Streptomyces coelicolor Indole-3-glycerol phosphate synthase (SCO6059)

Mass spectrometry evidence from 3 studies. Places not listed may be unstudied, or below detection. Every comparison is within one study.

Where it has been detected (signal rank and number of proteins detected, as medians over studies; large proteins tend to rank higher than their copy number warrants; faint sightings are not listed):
• cultured cells — rank 730 of 1900 (2 studies, 520 to 940)

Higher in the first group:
• 65 h vs 33 h after inoculation (after vs before phosphate depletion) — mycelium of Streptomyces coelicolor M1152 from batch fermentations — quantified only in M1152 65 h (n=3)

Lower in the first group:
• strain 2H1I vs wild type — Streptomyces coelicolor colonies grown on SFM agar — 2.7x (n=3)
• strain 9H1A vs wild type — Streptomyces coelicolor colonies grown on SFM agar — 3.2x (n=3)